GSTO2 – Glutathione S-transferase omega in Gallus gallus

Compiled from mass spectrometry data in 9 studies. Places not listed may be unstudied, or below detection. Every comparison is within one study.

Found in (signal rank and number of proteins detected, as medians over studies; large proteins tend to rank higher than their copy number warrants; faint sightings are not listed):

liver: rank 590 of 5300 (1 study)
midbrain: rank 810 of 5800 (1 study)
blood plasma: rank 320 of 660 (1 study)
brain: rank 990 of 6300 (1 study)
chondrogenic micromass culture: rank 1100 of 5900 (1 study)
DT40 cells: rank 1000 of 4100 (1 study)
embryonic fibroblasts: rank 1100 of 2300 (1 study)
bursa of Fabricius (Gallus gallus with Reticuloendotheliosis virus): rank 2300 of 5600 (1 study)

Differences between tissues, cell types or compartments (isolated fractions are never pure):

migrasomes (trypsin) vs cell body — Gallus gallus embryo cells — 1.6-fold lower (n=2)